Histone H2A.V (H2AZ2), Bos taurus

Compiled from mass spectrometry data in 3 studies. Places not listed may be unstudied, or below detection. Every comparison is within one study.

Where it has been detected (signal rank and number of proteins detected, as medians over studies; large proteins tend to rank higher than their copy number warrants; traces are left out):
• peripheral blood lymphocytes | rank 61 of 1900 (1 study)
• soft palate epithelial cells (Bos taurus with Foot-and-mouth disease virus) | rank 150 of 2400 (1 study)
• endometrial epithelial cells | rank 620 of 1700 (1 study)